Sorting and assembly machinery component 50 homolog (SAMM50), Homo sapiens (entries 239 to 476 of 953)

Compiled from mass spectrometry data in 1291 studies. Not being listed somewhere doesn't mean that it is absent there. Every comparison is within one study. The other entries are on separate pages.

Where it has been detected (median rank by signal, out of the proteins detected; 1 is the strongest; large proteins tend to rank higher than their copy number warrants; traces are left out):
- iPSC-derived cortical neurons: rank 1100 of 5500 (2 studies, 700 to 1600)
- PC-3 cells: rank 1200 of 6400 (9 studies, middle half 980 to 1300)
- iPSC-derived macrophages: rank 1000 of 4500 (4 studies, 580 to 1200)
- A549 cells (Homo sapiens with Influenza A virus): rank 1300 of 7100 (4 studies, 1100 to 1600)
- synovial fibroblasts: rank 1200 of 6000 (1 study)
- RPMI-8226 cells: rank 1200 of 6200 (2 studies)
- AML blasts: rank 1200 of 5800 (2 studies)
- stem cell-derived cerebral organoids: rank 1200 of 5600 (1 study)
- neural stem cells: rank 1400 of 8400 (2 studies, 1100 to 1700)
- JHOC-5 cells: rank 1300 of 6900 (2 studies, 1100 to 1500)
- SIG-M5 cells: rank 1200 of 5800 (1 study)
- A375R cells: rank 1200 of 5600 (1 study)
- CD4+ T cells: rank 1400 of 7700 (3 studies, 440 to 1700)
- SGBS preadipocytes: rank 800 of 2600 (1 study)
- IMR-90 cells: rank 1400 of 7500 (1 study)
- pericytes: rank 1300 of 6500 (1 study)
- A549 cells: rank 1300 of 6300 (27 studies, middle half 1100 to 1500)
- 293T cells (Homo sapiens with Severe acute respiratory syndrome coronavirus 2): rank 1400 of 7600 (1 study)
- VCaP cells: rank 1300 of 6300 (2 studies, 1000 to 1500)
- air-liquid interface bronchial epithelial cultures (Homo sapiens with Rhinovirus C): rank 690 of 1900 (1 study)
- SK-N-BE(2) cells (Homo sapiens with Human alphaherpesvirus 3): rank 1200 of 5600 (1 study)
- OCI-AML2 cells: rank 1200 of 5200 (2 studies, 1000 to 1300)
- MV4-11 cells: rank 1300 of 6300 (6 studies, 1000 to 1700)
- bone marrow mesenchymal stromal cells: rank 1100 of 4800 (2 studies, 1000 to 1200)
- BE(2)-C cells: rank 1200 of 5400 (2 studies, 610 to 1700)
- granulosa cells: rank 1000 of 4000 (4 studies, 790 to 1200)
- astrocytes (Homo sapiens with Severe acute respiratory syndrome coronavirus 2): rank 1200 of 5600 (1 study)
- iPSC-derived retinal pigment epithelium: rank 1400 of 7600 (1 study)
- 293T cells: rank 1200 of 5400 (2 studies, 1000 to 1300)
- GSC456 glioblastoma stem cells: rank 1300 of 7000 (1 study)
- PeTa cells: rank 970 of 3700 (1 study)
- AML cells: rank 1200 of 5700 (3 studies, 700 to 1300)
- SK-N-BE(2) cells: rank 1300 of 6600 (2 studies, 1200 to 1400)
- renal proximal tubular epithelial cells: rank 1400 of 7500 (1 study)
- urothelial tumor cells: rank 990 of 3700 (1 study)
- endothelial colony forming cells: rank 1500 of 8300 (1 study)
- THP-1 cells (Homo sapiens with Semliki Forest virus): rank 1100 of 4900 (1 study)
- Burkitt lymphoma tumor: rank 1100 of 4900 (1 study)
- NIH:OVCAR-3 cells: rank 1100 of 4900 (1 study)
- 3D bone model: rank 950 of 3300 (1 study)
- chronic lymphocytic leukemia cells: rank 1000 of 3800 (3 studies, 650 to 1400)
- MCF10A cells: rank 1200 of 5600 (9 studies, middle half 860 to 1400)
- RMG-1 cells: rank 830 of 2500 (1 study)
- Ewing sarcoma cells: rank 1400 of 7300 (1 study)
- intestinal organoid monolayers (Homo sapiens with microbial community): rank 1300 of 6300 (1 study)
- rectal cancer: rank 1000 of 4000 (1 study)
- ACH-3P cells: rank 840 of 2600 (1 study)
- renal proximal tubular epithelial cells (Homo sapiens with BK polyomavirus): rank 1400 of 7500 (1 study)
- SD-1 cells: rank 1300 of 5700 (1 study)
- monocytes: rank 890 of 2900 (2 studies, 800 to 990)
- HFF-1 cells (Homo sapiens with Human betaherpesvirus 5): rank 1200 of 5100 (1 study)
- PL-21 cells: rank 1300 of 5700 (1 study)
- HUVEC: rank 1300 of 6500 (5 studies, 1200 to 1600)
- osteosarcoma cells: rank 1400 of 7100 (1 study)
- Ramos cells: rank 1200 of 5400 (4 studies, 1100 to 2100)
- skeletal muscle myotubes: rank 980 of 3400 (2 studies, 780 to 1200)
- IGROV1 cells: rank 1200 of 5200 (1 study)
- 22Rv1 cells: rank 1200 of 5100 (8 studies, middle half 1100 to 1500)
- HepaRG cells: rank 790 of 2200 (3 studies, 740 to 870)
- pancreas: rank 1100 of 4500 (5 studies, 1100 to 1400)
- induced pluripotent stem cells: rank 1400 of 7000 (20 studies, middle half 1000 to 1600)
- AsPC-1 cells: rank 1100 of 4600 (2 studies, 800 to 1500)
- iPSC-derived astrocytes: rank 1400 of 6800 (4 studies, 400 to 1700)
- skull bone marrow: rank 1100 of 4300 (1 study)
- myotubes: rank 1000 of 3700 (2 studies, 920 to 1100)
- pelvis: rank 1300 of 5400 (1 study)
- iPSC-derived myoblasts: rank 1300 of 5700 (1 study)
- SH-SY5Y cells: rank 1500 of 7300 (14 studies, middle half 1200 to 1800)
- K562 cells: rank 1300 of 6100 (21 studies, middle half 1200 to 1700)
- metastatic pancreatic ductal adenocarcinoma tumor: rank 1400 of 7000 (1 study)
- BT40 cells: rank 1200 of 4600 (1 study)
- brown adipocytes: rank 940 of 3100 (1 study)
- HepG2 cells: rank 1400 of 6400 (18 studies, middle half 980 to 1600)
- NB1 cells: rank 1600 of 8300 (2 studies, 1400 to 1700)
- dermal microvascular endothelial cells: rank 1400 of 6700 (2 studies, 1200 to 1600)
- A2780 cells: rank 1500 of 7300 (3 studies, 1100 to 2500)
- MDA-MB-468 cells: rank 1300 of 5600 (5 studies, 620 to 1400)
- DKFZ-BT40 cells: rank 1300 of 5600 (1 study)
- EOL-1 cells: rank 1300 of 5900 (1 study)
- SNU-387 cells: rank 1400 of 6300 (2 studies, 770 to 2000)
- MCF7-TR cells: rank 960 of 3100 (1 study)
- MM6 cells: rank 1300 of 5900 (1 study)
- Merkel cell carcinoma xenograft tumor (Homo sapiens with Mus musculus): rank 1800 of 11000 (1 study)
- LNCaP cells: rank 1200 of 5000 (8 studies, middle half 800 to 1300)
- induced neurons: rank 1300 of 5900 (5 studies, 900 to 3300)
- induced hepatocytes: rank 1300 of 5900 (1 study)
- sperm: rank 1100 of 4000 (7 studies, 57 to 1400)
- HEK293 cells: rank 1300 of 5900 (48 studies, middle half 1000 to 1600)
- hippocampus: rank 1100 of 4100 (4 studies, 300 to 1900)
- neural progenitor cells: rank 1500 of 7300 (3 studies, 770 to 1600)
- colon organoids: rank 1300 of 5400 (2 studies, 1200 to 1300)
- KMS-34 cells: rank 1200 of 4700 (1 study)
- HT-1080 cells: rank 1200 of 5000 (5 studies, 1100 to 2000)
- pancreatic tumor epithelium: rank 990 of 3200 (1 study)
- NCI-H1975 cells: rank 1300 of 5500 (2 studies, 1000 to 1600)
- CD4+CCR6+ T cells: rank 1200 of 5000 (1 study)
- iPSC-derived neuronal cells: rank 1500 of 7600 (1 study)
- frontal cortex: rank 1100 of 3900 (4 studies, 850 to 4800)
- liver: rank 1200 of 4700 (21 studies, middle half 1000 to 1500)
- MOLM-13 cells: rank 1200 of 4800 (4 studies, 1100 to 1600)
- monocytes (Homo sapiens with Zika virus): rank 940 of 2800 (1 study)
- Huh7 cells (Homo sapiens with SARS coronavirus): rank 1400 of 6500 (1 study)
- olfactory bulb: rank 980 of 3000 (2 studies, 880 to 1100)
- intestinal epithelial cell monolayers: rank 1300 of 5500 (1 study)
- Huh7 cells (Homo sapiens with Severe acute respiratory syndrome coronavirus 2): rank 1400 of 5900 (2 studies, 1200 to 1500)
- transplanted colon organoids: rank 1200 of 4700 (1 study)
- HCCLM3 cells: rank 1400 of 5800 (1 study)
- SF188 cells: rank 940 of 2800 (1 study)
- CD8+ CAR-T cells: rank 1400 of 6400 (1 study)
- Jurkat cells: rank 1400 of 6500 (15 studies, middle half 1200 to 1800)
- bone marrow mesenchymal stem cells: rank 1300 of 5500 (2 studies, 1300 to 1400)
- colorectal adenoma: rank 1300 of 5200 (2 studies, 910 to 1700)
- fibroblasts (Homo sapiens with Human betaherpesvirus 5): rank 1500 of 6900 (1 study)
- MO3.13 cells: rank 890 of 2400 (2 studies, 650 to 1100)
- paraganglioma: rank 1100 of 3500 (1 study)
- thyroid: rank 850 of 2200 (1 study)
- SW480 and SW620 cells: rank 1100 of 3700 (1 study)
- skin-derived mast cells: rank 1200 of 4100 (1 study)
- hepatocytes: rank 1100 of 3500 (7 studies, 840 to 1500)
- urothelial tumoroids: rank 1100 of 3800 (1 study)
- pancreatic islets: rank 1200 of 4700 (3 studies, 1200 to 1800)
- T-REx-293 cells: rank 1500 of 7100 (2 studies, 1400 to 1600)
- Caco-2 cells (Homo sapiens with Severe acute respiratory syndrome coronavirus 2): rank 1300 of 5100 (4 studies, 1000 to 1700)
- HPNE cells: rank 1300 of 4900 (1 study)
- anterior lens capsule: rank 1400 of 5500 (1 study)
- exocrine pancreas: rank 1400 of 5800 (2 studies, 1300 to 1500)
- CuFi-5 cells: rank 1100 of 3700 (1 study)
- HMC3 cells: rank 1600 of 8100 (2 studies, 910 to 2400)
- JJN-3 cells: rank 1700 of 8400 (1 study)
- prostate cancer organoids: rank 1600 of 7100 (1 study)
- HEK293 Flp-In cells: rank 1700 of 8400 (1 study)
- astrocytes: rank 1200 of 4000 (3 studies, 1100 to 1400)
- HaCaT cells: rank 1300 of 4900 (6 studies, 480 to 3000)
- HT-29 cells: rank 1600 of 7100 (6 studies, 1300 to 3200)
- breast tumor: rank 1200 of 4100 (7 studies, 500 to 3100)
- OCI-AML5 cells: rank 1400 of 5900 (1 study)
- KM12L4a cells: rank 1400 of 5600 (1 study)
- hTERT RPE-1 cells: rank 1600 of 7100 (3 studies, 1500 to 3000)
- pancreatic tumor: rank 1600 of 7600 (3 studies, 1600 to 3000)
- appendix: rank 830 of 2000 (1 study)
- breast: rank 1400 of 5900 (3 studies, 1400 to 1900)
- skin mast cells: rank 1000 of 2900 (1 study)
- HAP1 cells: rank 1600 of 7100 (11 studies, middle half 1100 to 1800)
- lentoid bodies: rank 1700 of 8700 (1 study)
- bronchial epithelial cells: rank 1300 of 4600 (2 studies, 640 to 1900)
- temporal lobe: rank 1200 of 3800 (1 study)
- OMM2.5 cells: rank 1100 of 3400 (1 study)
- A431 cells: rank 1700 of 7900 (3 studies, 1100 to 1900)
- PEER cells: rank 1100 of 3400 (1 study)
- stem cell-derived cardiomyocyte aggregates: rank 1200 of 4000 (1 study)
- OE19 cells: rank 1100 of 3200 (1 study)
- ARPE-19 cells: rank 1500 of 6600 (2 studies, 1500 to 1600)
- MCF-7 cells: rank 1300 of 5000 (27 studies, middle half 960 to 1600)
- A549 cells (Homo sapiens with Human adenovirus C serotype 5): rank 1400 of 5600 (1 study)
- giant cell tumor of bone cells: rank 1600 of 7000 (1 study)
- Mono-Mac-6 cells: rank 1500 of 6000 (1 study)
- H1299 cells: rank 1600 of 7300 (3 studies, 1200 to 1700)
- pericytes (Homo sapiens with Human immunodeficiency virus 1 with Severe acute respiratory syndrome coronavirus 2): rank 1500 of 6500 (1 study)
- pancreatic stellate cells: rank 1200 of 4200 (1 study)
- SNU-423 cells: rank 1600 of 6600 (1 study)
- differentiated neurons: rank 1100 of 3200 (1 study)
- peripheral blood leukocytes: rank 1200 of 4100 (1 study)
- osteoblasts: rank 1600 of 7100 (1 study)
- T2 cells: rank 1300 of 4700 (1 study)
- memory T cells: rank 1400 of 5500 (1 study)
- RD cells (Homo sapiens with Enterovirus A71): rank 990 of 2600 (1 study)
- T47D cells: rank 1200 of 3600 (7 studies, 660 to 2500)
- breast cell lines: rank 940 of 2300 (1 study)
- diffuse intrinsic pontine glioma cells: rank 990 of 2600 (1 study)
- MM.1S cells: rank 1400 of 5400 (7 studies, 970 to 1800)
- pluripotent stem cell-derived neurons: rank 1200 of 4100 (1 study)
- EA.hy926 cells: rank 1700 of 7900 (2 studies, 990 to 2500)
- skull: rank 1300 of 4200 (2 studies, 1000 to 1500)
- HEK293T cells: rank 1500 of 5600 (39 studies, middle half 1200 to 1800)
- ES-2 cells: rank 1400 of 4800 (1 study)
- amniotic fluid cells: rank 1000 of 2700 (1 study)
- PNT1A cells: rank 1400 of 5300 (1 study)
- olfactory mucosa: rank 1100 of 3300 (1 study)
- hESC-derived organoids: rank 1700 of 7200 (1 study)
- hepatocyte spheroids: rank 1100 of 3200 (3 studies, 920 to 1400)
- thyroid gland: rank 1300 of 4100 (2 studies, 1100 to 1400)
- MOLT-4 cells: rank 1500 of 5600 (2 studies, 1300 to 1600)
- HEL92.1.7 cells: rank 1500 of 5800 (1 study)
- THP-1 cells: rank 1300 of 4600 (18 studies, middle half 1000 to 1500)
- SUM159PT cells: rank 1500 of 5600 (5 studies, 540 to 2100)
- H4 neuroglioma cells: rank 1200 of 3500 (1 study)
- iPSC-derived astrocytes (Homo sapiens with JC polyomavirus): rank 1700 of 7600 (1 study)
- H460 cells: rank 1400 of 4800 (2 studies, 1200 to 1500)
- Hep3B2.1-7 cells: rank 1600 of 6600 (1 study)
- cerebral organoids: rank 1400 of 5100 (8 studies, middle half 1200 to 1600)
- cerebellar cortex: rank 770 of 1500 (1 study)
- esophagus: rank 1400 of 4600 (4 studies, 1100 to 1500)
- HFFF2 cells (Homo sapiens with Human betaherpesvirus 5): rank 1600 of 6800 (1 study)
- SK-OV-3 cells: rank 1400 of 4800 (3 studies, 1200 to 2000)
- lung microvascular endothelial cells: rank 1400 of 4600 (1 study)
- MRC-5 cells (Homo sapiens with Simian adenovirus Y25 with Severe acute respiratory syndrome coronavirus 2): rank 1500 of 5900 (1 study)
- BT-20 cells: rank 1600 of 6000 (2 studies, 1100 to 2000)
- pericytes (Homo sapiens with Severe acute respiratory syndrome coronavirus 2): rank 1600 of 6500 (1 study)
- HCT116 cells: rank 1500 of 5600 (30 studies, middle half 1300 to 1700)
- OCI-AML3 cells: rank 1300 of 4300 (3 studies, 1300 to 1400)
- OKF6/TERT1 cells: rank 1300 of 4100 (1 study)
- SKOV3-IP1 cells: rank 1600 of 6300 (1 study)
- HepAD38 cells: rank 1300 of 4400 (1 study)
- cytotrophoblast progenitor cells: rank 1100 of 2900 (1 study)
- CD34+ bone marrow cells: rank 1300 of 4100 (1 study)
- platelets: rank 1200 of 3500 (5 studies, 780 to 2100)
- iPSC-derived midbrain dopaminergic neurons: rank 1700 of 6800 (2 studies, 960 to 2400)
- CD8+ T cell clones: rank 1100 of 2800 (1 study)
- 1BR3-hTERT cells: rank 1700 of 7400 (1 study)
- SK-N-BE(2)-C cells: rank 1400 of 4700 (1 study)
- OCI-Ly1 cells: rank 1800 of 7900 (1 study)
- urothelial cells: rank 1800 of 7500 (1 study)
- subcutaneous adipose tissue: rank 1300 of 3900 (3 studies, 1200 to 2200)
- synovial membrane: rank 1700 of 7000 (1 study)
- MelJuSo cells: rank 1500 of 5000 (2 studies, 1000 to 1900)
- JeKo-1 cells: rank 1500 of 5500 (1 study)
- testis: rank 1600 of 5700 (1 study)
- melanoma: rank 1800 of 7300 (3 studies, 790 to 4600)
- BEAS-2B cells: rank 1500 of 5200 (2 studies, 1100 to 1800)
- pancreatic ductal adenocarcinoma xenograft (Homo sapiens with Mus musculus): rank 1100 of 2800 (1 study)
- NCI-H838 cells: rank 1200 of 3100 (1 study)
- 1411H cells: rank 940 of 2100 (1 study)
- neurons: rank 1600 of 5800 (1 study)
- urothelial cells (Homo sapiens with BK polyomavirus): rank 1800 of 7500 (1 study)
- BLM cells: rank 1800 of 7700 (1 study)
- patient-derived glioblastoma cells: rank 1300 of 4100 (1 study)
- ovarian carcinoma: rank 1400 of 4400 (1 study)
- iPS cells: rank 1300 of 3800 (4 studies, 900 to 1700)
- ERα-CALUX cells: rank 1400 of 4700 (1 study)
- colon mucosa: rank 1300 of 3700 (4 studies, 830 to 1800)
- N/TERT keratinocytes: rank 1400 of 4700 (1 study)
- A549-ACE2 cells: rank 1600 of 5700 (3 studies, 1500 to 1700)
- T24 cells: rank 1600 of 5700 (3 studies, 1200 to 1600)
- SK-N-SH cells (Homo sapiens with Severe acute respiratory syndrome coronavirus 2): rank 1400 of 4600 (1 study)
- HUVEC-CS cells: rank 1600 of 5900 (1 study)
- meibomian gland carcinoma cells: rank 1300 of 3800 (1 study)
- brain microvascular endothelial cells: rank 1500 of 4900 (5 studies, 990 to 2000)
- embryonic stem cells: rank 1800 of 7100 (6 studies, 1000 to 2500)